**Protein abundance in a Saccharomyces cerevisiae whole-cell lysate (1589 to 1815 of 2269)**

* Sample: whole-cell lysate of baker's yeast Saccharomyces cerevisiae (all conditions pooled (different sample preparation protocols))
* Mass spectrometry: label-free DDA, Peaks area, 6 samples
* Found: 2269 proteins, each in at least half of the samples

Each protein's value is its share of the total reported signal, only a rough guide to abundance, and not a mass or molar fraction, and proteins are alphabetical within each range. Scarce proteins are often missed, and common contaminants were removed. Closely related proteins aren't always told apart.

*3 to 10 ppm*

| symbol | accession | name |
| --- | --- | --- |
| ABZ2 | Q03266 | Aminodeoxychorismate lyase |
| ADE8 | P04161 | Phosphoribosylglycinamide formyltransferase |
| ADP1 | P25371 | Probable ATP-dependent permease |
| AFG2 | P32794 | ATPase family gene 2 protein |
| AIM10 | P39965 | Probable proline--tRNA ligase, mitochondrial |
| AOS1 | Q06624 | DNA damage tolerance protein RHC31 |
| APD1 | P38281 | Actin patches distal protein 1 |
| APL1 | P27351 | AP-2 complex subunit beta |
| APL3 | P38065 | AP-2 complex subunit alpha |
| APM3 | P38153 | AP-3 complex subunit mu |
| APT2 | P36973 | Adenine phosphoribosyltransferase 2 |
| ARD1 | P07347 | N-terminal acetyltransferase A complex catalytic subunit ARD1 |
| ARO7 | P32178 | Chorismate mutase |
| ARP8 | Q12386 | Actin-like protein ARP8 |
| ATG21 | Q02887 | Autophagy-related protein 21 |
| ATG27 | P46989 | Autophagy-related protein 27 |
| ATG3 | P40344 | Autophagy-related protein 3 |
| ATG42 | P38109 | Vacuolar serine-type carboxypeptidase ATG42 |
| ATG7 | P38862 | Ubiquitin-like modifier-activating enzyme ATG7 |
| AVL9 | Q12500 | Late secretory pathway protein AVL9 |
| BET3 | P36149 | Trafficking protein particle complex subunit BET3 |
| BET4 | Q00618 | Geranylgeranyl transferase type-2 subunit alpha |
| BI4 | P03879 | Intron-encoded RNA maturase bI4 |
| CAB3 | P36076 | Coenzyme A biosynthesis protein 3 |
| CAF40 | P53829 | Protein CAF40 |
| CBF1 | P17106 | Centromere-binding protein 1 |
| CCA1 | P21269 | CCA tRNA nucleotidyltransferase, mitochondrial |
| CCW14 | O13547 | Covalently-linked cell wall protein 14 |
| CDC55 | Q00362 | Protein phosphatase PP2A regulatory subunit B |
| CEM1 | P39525 | 3-oxoacyl-[acyl-carrier-protein] synthase homolog |
| CIC1 | P38779 | Proteasome-interacting protein CIC1 |
| CKS1 | P20486 | Cyclin-dependent kinases regulatory subunit |
| CMK2 | P22517 | Calcium/calmodulin-dependent protein kinase II |
| CNS1 | P33313 | Hsp70/Hsp90 co-chaperone CNS1 |
| COA6 | Q3E846 | Cytochrome c oxidase assembly factor 6 |
| CPR7 | P47103 | Peptidyl-prolyl cis-trans isomerase CYP7 |
| CSL4 | P53859 | Exosome complex component CSL4 |
| CSR1 | Q06705 | Phosphatidylinositol transfer protein CSR1 |
| CUE4 | Q04201 | CUE domain-containing protein CUE4 |
| CUZ1 | P53899 | CDC48-associated ubiquitin-like/zinc finger protein 1 |
| CWH43 | P25618 | Protein CWH43 |
| DBP1 | P24784 | ATP-dependent RNA helicase DBP1 |
| DCP1 | Q12517 | mRNA-decapping enzyme subunit 1 |
| DID2 | P69771 | Vacuolar protein-sorting-associated protein 46 |
| DJP1 | P40564 | DnaJ-like protein 1 |
| DOP1 | Q03921 | Protein DOP1 |
| DPB4 | Q04603 | DNA polymerase epsilon subunit D |
| DRS1 | P32892 | ATP-dependent RNA helicase DRS1 |
| DST1 | P07273 | Transcription elongation factor S-II |
| DUS1 | P53759 | tRNA-dihydrouridine(16/17) synthase [NAD(P)(+)] |
| DUS3 | Q06053 | tRNA-dihydrouridine(47) synthase [NAD(P)(+)] |
| DYN2 | Q02647 | Dynein light chain 1, cytoplasmic |
| ECM21 | P38167 | Protein ECM21 |
| ELF1 | P36053 | Transcription elongation factor 1 |
| ELP2 | P42935 | Elongator complex protein 2 |
| END3 | P39013 | Actin cytoskeleton-regulatory complex protein END3 |
| ENT1 | Q12518 | Epsin-1 |
| ENT2 | Q05785 | Epsin-2 |
| EPS1 | P40557 | ER-retained PMA1-suppressing protein 1 |
| ERG29 | P40207 | Ergosterol biosynthesis protein 29 |
| ERJ5 | P43613 | ER-localized J domain-containing protein 5 |
| ERP2 | P39704 | Protein ERP2 |
| EUG1 | P32474 | Protein disulfide-isomerase EUG1 |
| FBP26 | P32604 | Fructose-2,6-bisphosphatase |
| FCY1 | Q12178 | Cytosine deaminase |
| FSH1 | P38777 | Family of serine hydrolases 1 |
| GAT1 | P43574 | Transcriptional regulatory protein GAT1 |
| GBP2 | P25555 | Serine/arginine (SR)-type shuttling mRNA binding protein GBP2 |
| GCD1 | P09032 | Translation initiation factor eIF2B subunit gamma |
| GEP7 | P53171 | Genetic interactor of prohibitin 7, mitochondrial |
| GPG1 | P53130 | Heterotrimeric G protein gamma subunit GPG1 |
| HAT1 | Q12341 | Histone acetyltransferase type B catalytic subunit |
| HAT2 | P39984 | Histone acetyltransferase type B subunit 2 |
| HBS1 | P32769 | Elongation factor 1 alpha-like protein |
| HEM1 | P09950 | 5-aminolevulinate synthase, mitochondrial |
| HEM13 | P11353 | Oxygen-dependent coproporphyrinogen-III oxidase |
| HEM4 | P06174 | Uroporphyrinogen-III synthase |
| HRT1 | Q08273 | RING-box protein HRT1 |
| HXT4 | P32467 | Low-affinity glucose transporter HXT4 |
| IFM1 | P25038 | Translation initiation factor IF-2, mitochondrial |
| INO80 | P53115 | Chromatin-remodeling ATPase INO80 |
| INP53 | Q12271 | Polyphosphatidylinositol phosphatase INP53 |
| IPI3 | P53877 | Pre-rRNA-processing protein IPI3 |
| ISU1 | Q03020 | Iron sulfur cluster assembly protein 1, mitochondrial |
| JIP5 | Q06214 | WD repeat-containing protein JIP5 |
| KEL1 | P38853 | Kelch repeat-containing protein 1 |
| KRE6 | P32486 | Beta-glucan synthesis-associated protein KRE6 |
| KRI1 | P42846 | Protein KRI1 |
| LEO1 | P38439 | RNA polymerase-associated protein LEO1 |
| LSM1 | P47017 | LSM1-LSM7 complex subunit LSM1 |
| MAF1 | P41910 | Repressor of RNA polymerase III transcription MAF1 |
| MCM3 | P24279 | DNA replication licensing factor MCM3 |
| MHP1 | P43638 | MAP-homologous protein 1 |
| MIC27 | P50945 | MICOS complex subunit MIC27 |
| MOT2 | P34909 | General negative regulator of transcription subunit 4 |
| MRPL23 | Q12487 | Large ribosomal subunit protein uL13m |
| MRPL39 | P36533 | Large ribosomal subunit protein bL33m |
| MRPL7 | P36519 | Large ribosomal subunit protein uL5m |
| MRPS12 | P53732 | Small ribosomal subunit protein uS12m |
| MRPS18 | P42847 | Small ribosomal subunit protein uS11m |
| MRPS5 | P33759 | Small ribosomal subunit protein uS5m |
| MTF1 | P14908 | Mitochondrial transcription factor 1 |
| MVP1 | P40959 | Sorting nexin MVP1 |
| NAM7 | P30771 | ATP-dependent helicase NAM7 |
| NNT1 | Q05874 | Protein N-terminal and lysine N-methyltransferase EFM7 |
| NOC3 | Q07896 | Nucleolar complex-associated protein 3 |
| NOP9 | P47077 | Nucleolar protein 9 |
| NOT3 | P06102 | General negative regulator of transcription subunit 3 |
| NOT5 | Q12514 | General negative regulator of transcription subunit 5 |
| NPR1 | P22211 | Nitrogen permease reactivator protein |
| NSA2 | P40078 | Ribosome biogenesis protein NSA2 |
| NSG2 | P53898 | Protein NSG2 |
| NUP116 | Q02630 | Nucleoporin NUP116/NSP116 |
| NUP159 | P40477 | Nucleoporin NUP159 |
| NUP170 | P38181 | Nucleoporin NUP170 |
| NUP192 | P47054 | Nucleoporin NUP192 |
| OCA1 | P50946 | Putative tyrosine-protein phosphatase OCA1 |
| OSH3 | P38713 | Oxysterol-binding protein homolog 3 |
| OST3 | P48439 | Dolichyl-diphosphooligosaccharide--protein glycosyltransferase subunit 3 |
| OXA1 | P39952 | Mitochondrial inner membrane protein OXA1 |
| PAF1 | P38351 | RNA polymerase II-associated protein 1 |
| PAM16 | P42949 | Mitochondrial import inner membrane translocase subunit TIM16 |
| PBS2 | P08018 | MAP kinase kinase PBS2 |
| PCT1 | P13259 | Choline-phosphate cytidylyltransferase |
| PEP1 | P32319 | Vacuolar protein sorting/targeting protein VPS10 |
| PHO8 | P11491 | Repressible alkaline phosphatase |
| PHO91 | P27514 | Low-affinity phosphate transporter PHO91 |
| PIC2 | P40035 | Mitochondrial phosphate carrier protein 2 |
| PKP1 | P40530 | [Pyruvate dehydrogenase (acetyl-transferring)] kinase 1, mitochondrial |
| PLB2 | Q03674 | Lysophospholipase 2 |
| PPA2 | P28239 | Inorganic pyrophosphatase, mitochondrial |
| PRI1 | P10363 | DNA primase small subunit |
| PRM15 | Q03262 | Phosphoribomutase |
| PRM4 | Q12498 | Pheromone-regulated membrane protein 4 |
| PTC4 | P38089 | Protein phosphatase 2C homolog 4 |
| PTC7 | P38797 | Protein phosphatase 2C homolog 7, mitochondrial |
| PTI1 | P39927 | Protein PTI1 |
| PXP2 | P47148 | Peroxisomal protein 2 |
| RAS1 | P01119 | Ras-like protein 1 |
| RCL1 | Q08096 | rRNA processing protein RCL1 |
| REF2 | P42073 | RNA end formation protein 2 |
| RET1 | P22276 | DNA-directed RNA polymerase III subunit RPC2 |
| RHO5 | P53879 | GTP-binding protein RHO5 |
| RIM11 | P38615 | Serine/threonine-protein kinase RIM11/MSD1 |
| RIX7 | Q07844 | Ribosome biogenesis ATPase RIX7 |
| ROT2 | P38138 | Glucosidase 2 subunit alpha |
| RPD3 | P32561 | Histone deacetylase RPD3 |
| RPL22B | P56628 | Large ribosomal subunit protein eL22B |
| RPP1 | P38786 | Ribonuclease P/MRP protein subunit RPP1 |
| RSA4 | P25382 | Ribosome assembly protein 4 |
| RSC58 | Q07979 | Chromatin structure-remodeling complex protein RSC58 |
| RSC9 | Q03124 | Chromatin structure-remodeling complex subunit RSC9 |
| RSM25 | P40496 | Small ribosomal subunit protein mS23 |
| RSM26 | P47141 | Small ribosomal subunit protein mS42 |
| RSR1 | P13856 | Ras-related protein RSR1 |
| RTF1 | P53064 | RNA polymerase-associated protein RTF1 |
| RTT102 | P53330 | Regulator of Ty1 transposition protein 102 |
| RTT103 | Q05543 | Regulator of Ty1 transposition protein 103 |
| SAM37 | P50110 | Sorting assembly machinery 37 kDa subunit |
| SAM50 | P53969 | Sorting assembly machinery 50 kDa subunit |
| SAS10 | Q12136 | Something about silencing protein 10 |
| SCH9 | P11792 | Serine/threonine-protein kinase SCH9 |
| SCO1 | P23833 | Protein SCO1, mitochondrial |
| SEC16 | P48415 | COPII coat assembly protein SEC16 |
| SEC72 | P39742 | Translocation protein SEC72 |
| SIM1 | P40472 | Probable secreted beta-glucosidase SIM1 |
| SIS2 | P36024 | Phosphopantothenoylcysteine decarboxylase subunit SIS2 |
| SKI2 | P35207 | Antiviral helicase SKI2 |
| SKI3 | P17883 | Superkiller protein 3 |
| SMC3 | P47037 | Structural maintenance of chromosomes protein 3 |
| SNZ1 | Q03148 | Pyridoxal 5'-phosphate synthase subunit SNZ1 |
| SPB1 | P25582 | 27S pre-rRNA (guanosine(2922)-2'-O)-methyltransferase |
| SVL3 | Q03088 | Styryl dye vacuolar localization protein 3 |
| SWH1 | P35845 | Oxysterol-binding protein homolog 1 |
| SYH1 | Q02875 | SMY2 homolog 2 |
| SYO1 | Q07395 | Synchronized import protein 1 |
| TAF5 | P38129 | SAGA complex/transcription factor TFIID complex subunit TAF5 |
| TAN1 | P53072 | tRNA acetyltransferase TAN1 |
| TCD2 | P36101 | tRNA threonylcarbamoyladenosine dehydratase 2 |
| TFG1 | P41895 | Transcription initiation factor IIF subunit alpha |
| TIF11 | P38912 | Eukaryotic translation initiation factor 1A |
| TIM17 | P39515 | Mitochondrial import inner membrane translocase subunit TIM17 |
| TIM21 | P53220 | Mitochondrial import inner membrane translocase subunit TIM21 |
| TOP2 | P06786 | DNA topoisomerase 2 |
| TRM7 | P38238 | tRNA (cytidine(32)/guanosine(34)-2'-O)-methyltransferase |
| TSC13 | Q99190 | Very-long-chain enoyl-CoA reductase |
| TSR4 | P25040 | 20S rRNA accumulation protein 4 |
| TY1A-JR2 | P47099 | Transposon Ty1-JR2 Gag polyprotein |
| TY2B-DR1 | Q12472 | Transposon Ty2-DR1 Gag-Pol polyprotein |
| UBA2 | P52488 | Ubiquitin-activating enzyme E1-like |
| UBA4 | P38820 | Adenylyltransferase and sulfurtransferase UBA4 |
| UBP2 | Q01476 | Ubiquitin carboxyl-terminal hydrolase 2 |
| UBP3 | Q01477 | Ubiquitin carboxyl-terminal hydrolase 3 |
| UBX7 | P38349 | UBX domain-containing protein 7 |
| UFD4 | P33202 | Ubiquitin fusion degradation protein 4 |
| UGO1 | Q03327 | Mitochondrial fusion and transport protein UGO1 |
| UME1 | Q03010 | Transcriptional regulatory protein UME1 |
| UTP5 | Q04177 | U3 small nucleolar RNA-associated protein 5 |
| UTP8 | P53276 | U3 small nucleolar RNA-associated protein 8 |
| UTP9 | P38882 | U3 small nucleolar RNA-associated protein 9 |
| VAN1 | P23642 | Mannan polymerase I complex VAN1 subunit |
| VPS27 | P40343 | Vacuolar protein sorting-associated protein 27 |
| WHI3 | P34761 | Protein WHI3 |
| YBL029C-A | Q3E756 | UPF0768 protein YBL029C-A |
| YBR096W | P38256 | Probable thioesterase YBR096W |
| YCR051W | P25631 | Ankyrin repeat-containing protein YCR051W |
| YCR087C-A | P37263 | UPF0743 protein YCR087C-A |
| YER134C | P40081 | Putative magnesium-dependent phosphatase YER134C |
| YFH1 | Q07540 | Frataxin homolog, mitochondrial |
| YFH7 | P43591 | ATP-dependent kinase YFH7 |
| YGL041W-A | P0C5N3 | Uncharacterized protein YGL041W-A, mitochondrial |
| YIF1 | P53845 | Protein transport protein YIF1 |
| YIL055C | P40523 | Uncharacterized protein YIL055C |
| YKL100C | P34248 | Probable intramembrane protease YKL100C |
| YLR118C | Q12354 | Acyl-protein thioesterase 1 |
| YLR345W | Q06137 | Putative 6-phosphofructo-2-kinase/fructose-2,6-bisphosphatase YLR345W |
| YML6 | P51998 | Large ribosomal subunit protein uL4m |
| YMR130W | Q04223 | Uncharacterized protein YMR130W |
| YNL194C | P40169 | Uncharacterized plasma membrane protein YNL194C |
| YNL195C | P40168 | Uncharacterized protein YNL195C |
| YOR289W | Q12012 | Uncharacterized protein YOR289W |
| YPL113C | Q02961 | Putative 2-hydroxyacid dehydrogenase YPL113C |
| YPR063C | Q12160 | Uncharacterized protein YPR063C |
| YPS1 | P32329 | Aspartic proteinase 3 |
| YSH1 | Q06224 | Endoribonuclease YSH1 |
| YVC1 | Q12324 | Calcium channel YVC1 |
| ZNG1 | P53729 | Zinc-regulated GTPase metalloprotein activator 1 |